Bacillus subtilis Stress response protein NhaX (nhaX) [O07552]

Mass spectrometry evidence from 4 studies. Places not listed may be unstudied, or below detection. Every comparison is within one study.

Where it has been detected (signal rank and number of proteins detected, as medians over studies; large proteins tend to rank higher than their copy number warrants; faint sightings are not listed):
- pellicle biofilm: no. 770 of 2500 (1 study)
- cultured cells: no. 980 of 1800 (1 study)

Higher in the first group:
- 3% ethanol (60 min) vs untreated, in stressosome deletion strain — Bacillus subtilis PY79 cells with clean deletion of rsbRA-rsbS and all other stressosome components — quantified only in Deletion ethanol (n=3)
- 3% ethanol (60 min) vs untreated, in rsbRA/rsbS stop-codon strain — Bacillus subtilis PY79 cells with stop codons in rsbRA and rsbS and deletion of other stressosome components — quantified only in Stop ethanol (n=3)
- transition phase vs late exponential phase, (p)ppGpp0 mutant — Bacillus subtilis 168 cells grown in LB — quantified only in ppGpp0 transition (n=4)

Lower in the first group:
- ymcA deletion vs wild type, before heat shock — Bacillus subtilis cultures grown in LB medium at 37 °C — quantified only in WT 0 min (n=3)
- 20 h vs 8 h of biofilm growth — pellicle biofilm of Bacillus subtilis NCIB 3610 — 15x (n=3)
- 32 h vs 8 h of biofilm growth — pellicle biofilm of Bacillus subtilis NCIB 3610 — 3.2x (n=3)